# Trypanosoma cruzi Tc00.1047053508895.60 – RNA-binding protein, putative [Q4DCC6]

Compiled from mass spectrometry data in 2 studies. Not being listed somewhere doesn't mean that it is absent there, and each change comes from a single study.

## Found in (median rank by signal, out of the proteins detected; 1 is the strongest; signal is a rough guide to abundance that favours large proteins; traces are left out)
cultured cells  no. 580 of 1900 (1 study)
cultured cells  no. 730 of 1900 (1 study)
epimastigotes  no. 2200 of 7500 (1 study)
amastigotes  no. 2400 of 4700 (1 study)